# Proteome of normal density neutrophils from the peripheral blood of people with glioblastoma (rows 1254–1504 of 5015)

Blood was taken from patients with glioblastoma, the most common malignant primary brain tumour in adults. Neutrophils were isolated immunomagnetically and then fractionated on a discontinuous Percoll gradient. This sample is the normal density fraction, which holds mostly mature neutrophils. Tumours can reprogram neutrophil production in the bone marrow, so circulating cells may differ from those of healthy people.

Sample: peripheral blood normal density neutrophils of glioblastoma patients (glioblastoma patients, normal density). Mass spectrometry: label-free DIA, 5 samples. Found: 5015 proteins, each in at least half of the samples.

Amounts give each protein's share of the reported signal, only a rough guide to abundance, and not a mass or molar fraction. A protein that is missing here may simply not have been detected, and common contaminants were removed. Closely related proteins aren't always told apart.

1254. Metastasis-associated protein MTA2 (MTA2)	62 ppm
1255. RNA-binding protein 25 (RBM25)	62 ppm
1256. Eukaryotic peptide chain release factor GTP-binding subunit ERF3A (GSPT1)	62 ppm
1257. Calcyclin-binding protein (CACYBP)	62 ppm
1258. ADP-dependent glucokinase (ADPGK)	62 ppm
1259. Major facilitator superfamily domain-containing protein 10 (MFSD10)	62 ppm
1260. Protein numb homolog (NUMB)	61 ppm
1261. Signal recognition particle 19 kDa protein (SRP19)	61 ppm
1262. Malignant T-cell-amplified sequence 1 (MCTS1)	61 ppm
1263. Glutamate dehydrogenase 1, mitochondrial (GLUD1)	61 ppm
1264. SUMO-activating enzyme subunit 2 (UBA2)	61 ppm
1265. Beta-2-microglobulin (B2M)	61 ppm
1266. Glutamine--tRNA ligase (QARS1)	61 ppm
1267. Inactive ubiquitin thioesterase OTULINL (OTULINL)	61 ppm
1268. Solute carrier family 15 member 4 (SLC15A4)	61 ppm
1269. Prefoldin subunit 2 (PFDN2)	61 ppm
1270. Splicing factor 3B subunit 2 (SF3B2)	61 ppm
1271. Type 2 phosphatidylinositol 4,5-bisphosphate 4-phosphatase (PIP4P2)	61 ppm
1272. U6 snRNA-associated Sm-like protein LSm2 (LSM2)	61 ppm
1273. ELAV-like protein 1 (ELAVL1)	61 ppm
1274. Glutathione S-transferase kappa 1 (GSTK1)	61 ppm
1275. Small ribosomal subunit protein eS21 (RPS21)	61 ppm
1276. WD repeat-containing protein 44 (WDR44)	61 ppm
1277. 3'(2'),5'-bisphosphate nucleotidase 1 (BPNT1)	61 ppm
1278. Calcineurin B homologous protein 1 (CHP1)	61 ppm
1279. Ubiquitin-like domain-containing CTD phosphatase 1 (UBLCP1)	61 ppm
1280. Mannose-1-phosphate guanylyltransferase catalytic subunit beta (GMPPB)	61 ppm
1281. FYN-binding protein 1 (FYB1)	60 ppm
1282. FACT complex subunit SSRP1 (SSRP1)	60 ppm
1283. Cysteine and glycine-rich protein 1 (CSRP1)	60 ppm
1284. Solute carrier organic anion transporter family member 4C1 (SLCO4C1)	60 ppm
1285. N(4)-(beta-N-acetylglucosaminyl)-L-asparaginase (AGA)	60 ppm
1286. 3-ketoacyl-CoA thiolase, mitochondrial (ACAA2)	60 ppm
1287. Acetyl-CoA acetyltransferase, cytosolic (ACAT2)	60 ppm
1288. Glutaredoxin-1 (GLRX)	60 ppm
1289. Membrane-associated phosphatidylinositol transfer protein 1 (PITPNM1)	60 ppm
1290. Bargin (BARGIN)	60 ppm
1291. Complement decay-accelerating factor (CD55)	60 ppm
1292. Tapasin (TAPBP)	60 ppm
1293. EH domain-containing protein 4 (EHD4)	60 ppm
1294. Cell division cycle and apoptosis regulator protein 1 (CCAR1)	60 ppm
1295. Allograft inflammatory factor 1 (AIF1)	60 ppm
1296. Malectin (MLEC)	60 ppm
1297. Nucleobindin-2 (NUCB2)	59 ppm
1298. Cytochrome b-c1 complex subunit 1, mitochondrial (UQCRC1)	59 ppm
1299. Cytoplasmic dynein 1 intermediate chain 2 (DYNC1I2)	59 ppm
1300. Phosphopantothenate--cysteine ligase (PPCS)	59 ppm
1301. DmX-like protein 1 (DMXL1)	59 ppm
1302. AP-1 complex subunit gamma-like 2 (AP1G2)	59 ppm
1303. Thymidylate kinase (DTYMK)	59 ppm
1304. Activator of 90 kDa heat shock protein ATPase homolog 1 (AHSA1)	59 ppm
1305. NEDD8-activating enzyme E1 regulatory subunit (NAE1)	59 ppm
1306. N-formyl peptide receptor 2 (FPR2)	59 ppm
1307. Signal recognition particle 14 kDa protein (SRP14)	59 ppm
1308. WD repeat and FYVE domain-containing protein 1 (WDFY1)	59 ppm
1309. Thioredoxin domain-containing protein 5 (TXNDC5)	59 ppm
1310. Torsin-4A (TOR4A)	59 ppm
1311. Disco-interacting protein 2 homolog B (DIP2B)	59 ppm
1312. Exocyst complex component 7 (EXOC7)	59 ppm
1313. Plasma membrane calcium-transporting ATPase 4 (ATP2B4)	59 ppm
1314. Vesicle-associated membrane protein 8 (VAMP8)	58 ppm
1315. Hepatocyte growth factor-regulated tyrosine kinase substrate (HGS)	58 ppm
1316. Ankyrin repeat domain-containing protein 13A (ANKRD13A)	58 ppm
1317. Coagulation factor V (F5)	58 ppm
1318. Arf-GAP with GTPase, ANK repeat and PH domain-containing protein 2 (AGAP2)	58 ppm
1319. Eukaryotic translation initiation factor 4H (EIF4H)	58 ppm
1320. Ceramide transfer protein (CERT1)	58 ppm
1321. Polypyrimidine tract-binding protein 3 (PTBP3)	58 ppm
1322. ADP-ribosylation factor 5 (ARF5)	58 ppm
1323. Protein argonaute-1 (AGO1)	58 ppm
1324. Transcription elongation factor SPT5 (SUPT5H)	58 ppm
1325. Cleavage and polyadenylation specificity factor subunit 5 (NUDT21)	58 ppm
1326. Target of Myb1 membrane trafficking protein (TOM1)	58 ppm
1327. Ras-related protein Rab-8B (RAB8B)	58 ppm
1328. Thioredoxin-interacting protein (TXNIP)	58 ppm
1329. Son of sevenless homolog 2 (SOS2)	58 ppm
1330. Glycylpeptide N-tetradecanoyltransferase 1 (NMT1)	58 ppm
1331. Galactokinase (GALK1)	58 ppm
1332. Phosphatidylinositol 5-phosphate 4-kinase type-2 alpha (PIP4K2A)	57 ppm
1333. Engulfment and cell motility protein 2 (ELMO2)	57 ppm
1334. Large ribosomal subunit protein uL16 (RPL10)	57 ppm
1335. Transmembrane emp24 domain-containing protein 5 (TMED5)	57 ppm
1336. Nuclear pore complex protein Nup155 (NUP155)	57 ppm
1337. CTP synthase 1 (CTPS1)	57 ppm
1338. Phosphorylase b kinase regulatory subunit beta (PHKB)	57 ppm
1339. Proto-oncogene c-Rel (REL)	57 ppm
1340. Ras-related protein Rab-7L1 (RAB29)	57 ppm
1341. Cell surface hyaluronidase CEMIP2 (CEMIP2)	57 ppm
1342. TAR DNA-binding protein 43 (TARDBP)	56 ppm
1343. Large ribosomal subunit protein uL1 (RPL10A)	56 ppm
1344. ATP synthase peripheral stalk subunit OSCP, mitochondrial (ATP5PO)	56 ppm
1345. KH domain-containing, RNA-binding, signal transduction-associated protein 1 (KHDRBS1)	56 ppm
1346. Phospholipase D1 (PLD1)	56 ppm
1347. Alkaline phosphatase, tissue-nonspecific isozyme (ALPL)	56 ppm
1348. Ras and Rab interactor 3 (RIN3)	56 ppm
1349. Cathepsin B (CTSB)	56 ppm
1350. SAM and SH3 domain-containing protein 3 (SASH3)	56 ppm
1351. Interleukin-1 receptor-associated kinase 3 (IRAK3)	56 ppm
1352. SCY1-like protein 2 (SCYL2)	56 ppm
1353. Tyrosine-protein phosphatase non-receptor type 23 (PTPN23)	56 ppm
1354. Carnitine O-palmitoyltransferase 1, liver isoform (CPT1A)	55 ppm
1355. Apoptotic chromatin condensation inducer in the nucleus (ACIN1)	55 ppm
1356. C-type lectin domain family 4 member D (CLEC4D)	55 ppm
1357. Large ribosomal subunit protein uL10 (RPLP0)	55 ppm
1358. Very-long-chain enoyl-CoA reductase (TECR)	55 ppm
1359. Osteoclast-associated immunoglobulin-like receptor (OSCAR)	55 ppm
1360. L-xylulose reductase (DCXR)	55 ppm
1361. Protein phosphatase 1A (PPM1A)	55 ppm
1362. Signal transducer and activator of transcription 6 (STAT6)	55 ppm
1363. Eukaryotic translation initiation factor 2 subunit 2 (EIF2S2)	55 ppm
1364. Apoptosis inhibitor 5 (API5)	55 ppm
1365. Pyruvate dehydrogenase E1 component subunit alpha, somatic form, mitochondrial (PDHA1)	55 ppm
1366. Exocyst complex component 2 (EXOC2)	55 ppm
1367. V-type proton ATPase subunit H (ATP6V1H)	55 ppm
1368. S-adenosylmethionine synthase isoform type-2 (MAT2A)	54 ppm
1369. Protein FAM107B (FAM107B)	54 ppm
1370. Vesicle-trafficking protein SEC22b (SEC22B)	54 ppm
1371. Rho GTPase-activating protein 30 (ARHGAP30)	54 ppm
1372. Heme-binding protein 1 (HEBP1)	54 ppm
1373. Ras-related protein Rab-33B (RAB33B)	54 ppm
1374. Endoplasmic reticulum transmembrane helix translocase (ATP13A1)	54 ppm
1375. Cullin-4B (CUL4B)	54 ppm
1376. Dynactin subunit 4 (DCTN4)	54 ppm
1377. Proteasome subunit beta type-6 (PSMB6)	54 ppm
1378. Ubiquitin carboxyl-terminal hydrolase 4 (USP4)	54 ppm
1379. Aminoacyl tRNA synthase complex-interacting multifunctional protein 1 (AIMP1)	54 ppm
1380. Stalled ribosome sensor GCN1 (GCN1)	54 ppm
1381. Erlin-1 (ERLIN1)	54 ppm
1382. Casein kinase II subunit alpha (CSNK2A1)	54 ppm
1383. NADH dehydrogenase [ubiquinone] flavoprotein 1, mitochondrial (NDUFV1)	54 ppm
1384. Rho GTPase-activating protein 27 (ARHGAP27)	54 ppm
1385. Small COPII coat GTPase SAR1A (SAR1A)	54 ppm
1386. Nucleobindin-1 (NUCB1)	54 ppm
1387. Long-chain fatty acid transport protein 2 (SLC27A2)	54 ppm
1388. Transmembrane 9 superfamily member 2 (TM9SF2)	54 ppm
1389. Phosphoinositide 3-kinase adapter protein 1 (PIK3AP1)	54 ppm
1390. Charged multivesicular body protein 1b (CHMP1B)	53 ppm
1391. Metalloproteinase inhibitor 2 (TIMP2)	53 ppm
1392. CUGBP Elav-like family member 2 (CELF2)	53 ppm
1393. fMet-Leu-Phe receptor (FPR1)	53 ppm
1394. TIP41-like protein (TIPRL)	53 ppm
1395. ADP-sugar pyrophosphatase (NUDT5)	53 ppm
1396. Kinesin-like protein KIF1B (KIF1B)	53 ppm
1397. Enolase-phosphatase E1 (ENOPH1)	53 ppm
1398. Serine hydroxymethyltransferase, cytosolic (SHMT1)	53 ppm
1399. GPI-anchor transamidase component PIGT (PIGT)	53 ppm
1400. 5'-AMP-activated protein kinase subunit gamma-1 (PRKAG1)	53 ppm
1401. Mesencephalic astrocyte-derived neurotrophic factor (MANF)	52 ppm
1402. Glucosamine-6-phosphate deaminase 2 (GNPDA2)	52 ppm
1403. 5'-AMP-activated protein kinase catalytic subunit alpha-1 (PRKAA1)	52 ppm
1404. PITH domain-containing protein 1 (PITHD1)	52 ppm
1405. Serine/threonine-protein phosphatase PP1-beta catalytic subunit (PPP1CB)	52 ppm
1406. Ubiquitin carboxyl-terminal hydrolase isozyme L3 (UCHL3)	52 ppm
1407. Superkiller complex protein 8 (SKIC8)	52 ppm
1408. Eosinophil peroxidase (EPX)	52 ppm
1409. Huntingtin-interacting protein 1 (HIP1)	52 ppm
1410. Dynactin subunit 3 (DCTN3)	52 ppm
1411. PH and SEC7 domain-containing protein 4 (PSD4)	52 ppm
1412. Phosphatidylinositol transfer protein alpha isoform (PITPNA)	52 ppm
1413. BRO1 domain-containing protein BROX (BROX)	52 ppm
1414. Constitutive coactivator of PPAR-gamma-like protein 1 (FAM120A)	52 ppm
1415. 2',3'-cyclic-nucleotide 3'-phosphodiesterase (CNP)	52 ppm
1416. Hydroxysteroid dehydrogenase-like protein 2 (HSDL2)	52 ppm
1417. MAP/microtubule affinity-regulating kinase 3 (MARK3)	52 ppm
1418. Intermembrane lipid transfer protein VPS13A (VPS13A)	52 ppm
1419. ATP synthase F(0) complex subunit g, mitochondrial (ATP5MG)	51 ppm
1420. NADH-cytochrome b5 reductase 1 (CYB5R1)	51 ppm
1421. Phosphofurin acidic cluster sorting protein 1 (PACS1)	51 ppm
1422. Protein furry homolog-like (FRYL)	51 ppm
1423. Syntaxin-3 (STX3)	51 ppm
1424. Leukocyte immunoglobulin-like receptor subfamily A member 3 (LILRA3)	51 ppm
1425. Tumor susceptibility gene 101 protein (TSG101)	51 ppm
1426. Protein O-GlcNAcase (OGA)	51 ppm
1427. Small ribosomal subunit protein uS17 (RPS11)	51 ppm
1428. Ethylmalonyl-CoA decarboxylase (ECHDC1)	51 ppm
1429. Vesicle-associated membrane protein 7 (VAMP7)	51 ppm
1430. Putative RNA-binding protein Luc7-like 2 (LUC7L2)	51 ppm
1431. V-type proton ATPase subunit D (ATP6V1D)	51 ppm
1432. Phenylalanine--tRNA ligase beta subunit (FARSB)	51 ppm
1433. Phosphorylase b kinase gamma catalytic chain, liver/testis isoform (PHKG2)	51 ppm
1434. GMP synthase [glutamine-hydrolyzing] (GMPS)	51 ppm
1435. Histone deacetylase 1 (HDAC1)	51 ppm
1436. GMP reductase 2 (GMPR2)	51 ppm
1437. GRIP1-associated protein 1 (GRIPAP1)	51 ppm
1438. Nucleolar protein 56 (NOP56)	50 ppm
1439. Calcineurin subunit B type 1 (PPP3R1)	50 ppm
1440. Vam6/Vps39-like protein (VPS39)	50 ppm
1441. Prenylcysteine oxidase 1 (PCYOX1)	50 ppm
1442. Sister chromatid cohesion protein PDS5 homolog A (PDS5A)	50 ppm
1443. Quinone oxidoreductase PIG3 (TP53I3)	50 ppm
1444. DnaJ homolog subfamily C member 5 (DNAJC5)	50 ppm
1445. Deoxynucleoside triphosphate triphosphohydrolase SAMHD1 (SAMHD1)	50 ppm
1446. ATP-binding cassette sub-family F member 1 (ABCF1)	50 ppm
1447. Serine/threonine-protein kinase MARK2 (MARK2)	50 ppm
1448. Eukaryotic translation initiation factor 4B (EIF4B)	50 ppm
1449. Phospholipid hydroperoxide glutathione peroxidase GPX4 (GPX4)	50 ppm
1450. Protein unc-45 homolog A (UNC45A)	50 ppm
1451. Cleavage and polyadenylation specificity factor subunit 6 (CPSF6)	50 ppm
1452. Sorting nexin-2 (SNX2)	50 ppm
1453. Endoplasmic reticulum junction formation protein lunapark (LNPK)	50 ppm
1454. Nuclear factor NF-kappa-B p100 subunit (NFKB2)	50 ppm
1455. Lysophospholipid acyltransferase 5 (LPCAT3)	49 ppm
1456. Sialic acid-binding Ig-like lectin 9 (SIGLEC9)	49 ppm
1457. Interferon-induced transmembrane protein 3 (IFITM3)	49 ppm
1458. Nuclear pore complex protein Nup214 (NUP214)	49 ppm
1459. Serine/arginine-rich splicing factor 6 (SRSF6)	49 ppm
1460. Caspase-10 (CASP10)	49 ppm
1461. 3-mercaptopyruvate sulfurtransferase (MPST)	49 ppm
1462. Spliceosome associated factor 3, U4/U6 recycling protein (SART3)	49 ppm
1463. Scaffold attachment factor B1 (SAFB)	49 ppm
1464. Vacuolar protein sorting-associated protein 33A (VPS33A)	49 ppm
1465. Transcription intermediary factor 1-beta (TRIM28)	49 ppm
1466. Glutamine--fructose-6-phosphate aminotransferase [isomerizing] 1 (GFPT1)	49 ppm
1467. Cytosolic carboxypeptidase 1 (AGTPBP1)	49 ppm
1468. Guanine nucleotide-binding protein subunit alpha-11 (GNA11)	49 ppm
1469. Protein PAXX (PAXX)	49 ppm
1470. BPTF-associated chromatin complex component 1 (BACC1)	49 ppm
1471. Eukaryotic translation initiation factor 3 subunit M (EIF3M)	49 ppm
1472. Hemoglobin subunit gamma-1 (HBG1)	49 ppm
1473. GTPase-activating protein and VPS9 domain-containing protein 1 (GAPVD1)	49 ppm
1474. Eukaryotic translation initiation factor 3 subunit H (EIF3H)	49 ppm
1475. SEC23-interacting protein (SEC23IP)	49 ppm
1476. DnaJ homolog subfamily C member 8 (DNAJC8)	48 ppm
1477. 2-hydroxyacyl-CoA lyase 2 (ILVBL)	48 ppm
1478. Torsin-1A (TOR1A)	48 ppm
1479. Sorting nexin-6 (SNX6)	48 ppm
1480. Succinate--CoA ligase [ADP/GDP-forming] subunit alpha, mitochondrial (SUCLG1)	48 ppm
1481. Methylthioribulose-1-phosphate dehydratase (APIP)	48 ppm
1482. DNA-directed RNA polymerase II subunit RPB1 (POLR2A)	48 ppm
1483. Abl interactor 1 (ABI1)	48 ppm
1484. 26S proteasome non-ATPase regulatory subunit 4 (PSMD4)	48 ppm
1485. Protein arginine N-methyltransferase 5 (PRMT5)	48 ppm
1486. Calpain small subunit 2 (CAPNS2)	48 ppm
1487. Sulfotransferase 1B1 (SULT1B1)	48 ppm
1488. Nardilysin (NRDC)	48 ppm
1489. Serine/threonine-protein kinase WNK1 (WNK1)	48 ppm
1490. Immunoglobulin kappa light chain (P0DOX7)	48 ppm
1491. Probable ATP-dependent RNA helicase DDX23 (DDX23)	48 ppm
1492. Serine/threonine-protein kinase 38 (STK38)	48 ppm
1493. 3-phosphoinositide-dependent protein kinase 1 (PDPK1)	48 ppm
1494. RNA-binding protein 39 (RBM39)	48 ppm
1495. GTP-binding protein Rheb (RHEB)	48 ppm
1496. Galectin-1 (LGALS1)	48 ppm
1497. Lysosomal alpha-glucosidase (GAA)	47 ppm
1498. Cytochrome b-c1 complex subunit 7 (UQCRB)	47 ppm
1499. Large ribosomal subunit protein eL24 (RPL24)	47 ppm
1500. MYG1 exonuclease (MYG1)	47 ppm
1501. Thiol S-methyltransferase TMT1A (TMT1A)	47 ppm
1502. Succinate dehydrogenase [ubiquinone] iron-sulfur subunit, mitochondrial (SDHB)	47 ppm
1503. AP-2 complex subunit sigma (AP2S1)	47 ppm
1504. Epidermal growth factor receptor substrate 15-like 1 (EPS15L1)	47 ppm